**PLTP (Phospholipid transfer protein) in Canis lupus**

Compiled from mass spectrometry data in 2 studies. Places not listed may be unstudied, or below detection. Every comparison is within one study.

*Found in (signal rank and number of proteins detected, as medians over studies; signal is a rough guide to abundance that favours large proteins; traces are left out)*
- cerebrospinal fluid	rank 51 of 1000 (1 study)

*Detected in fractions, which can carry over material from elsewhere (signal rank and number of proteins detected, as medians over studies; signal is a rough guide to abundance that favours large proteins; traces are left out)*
- cerebrospinal fluid, SEC fraction 4	rank 13 of 1100 (1 study)
- cerebrospinal fluid, SEC fraction 5	rank 23 of 1200 (1 study)
- cerebrospinal fluid, extracellular vesicles	rank 18 of 670 (2 studies, 15 to 20)
- cerebrospinal fluid, depleted of abundant proteins	rank 71 of 1100 (1 study)

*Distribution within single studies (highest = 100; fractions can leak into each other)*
- fractions of cerebrospinal fluid: SEC fraction 4 100, SEC fraction 5 75, extracellular vesicles 69, whole 28, down to depleted of abundant proteins 22

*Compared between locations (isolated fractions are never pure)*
- SEC fraction 3 (EV-enriched) vs intact CSF, in pooled cerebrospinal fluid from dogs: 2.6-fold higher (n=3)
- SEC fraction 3 vs SEC fraction 4, in pooled cerebrospinal fluid from dogs: 2.1-fold lower (n=3)